**Rattus norvegicus Nsmce2 E3 SUMO-protein ligase NSE2**

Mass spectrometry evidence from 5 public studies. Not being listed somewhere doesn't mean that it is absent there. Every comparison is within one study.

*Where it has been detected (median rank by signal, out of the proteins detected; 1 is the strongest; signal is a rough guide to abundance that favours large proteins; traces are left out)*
- spermatids; rank 1900 of 4200 (1 study)
- spermatocytes; rank 2100 of 4300 (1 study)
- heart primordium; rank 3200 of 7200 (1 study)
- primitive heart tube; rank 3800 of 7100 (1 study)
- INS-1E cells; rank 4700 of 10000 (1 study)

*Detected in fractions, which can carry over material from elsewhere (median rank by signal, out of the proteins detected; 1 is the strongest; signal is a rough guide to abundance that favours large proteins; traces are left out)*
- INS-1E cells, nucleus; rank 1800 of 9300 (1 study)

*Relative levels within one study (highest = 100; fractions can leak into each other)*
- fractions of INS-1E cells: nucleus 100, membranes 26, whole 19, cytoplasm 7

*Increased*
- bile acid diet (1% w/w, 10 days) vs control diet [colonic epithelial cells isolated from male Wistar Munich rats]: 1.3x (n=5)

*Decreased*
- Torin1 vs untreated, Tex264 knockout [rat RCS chondrosarcoma cells]: 1.6x (n=4)

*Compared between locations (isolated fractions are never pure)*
- cytoplasm vs total lysate [Rattus norvegicus INS-1E cells]: 3.4x lower (n=3)
- nucleus vs total lysate [Rattus norvegicus INS-1E cells]: 5x higher (n=3)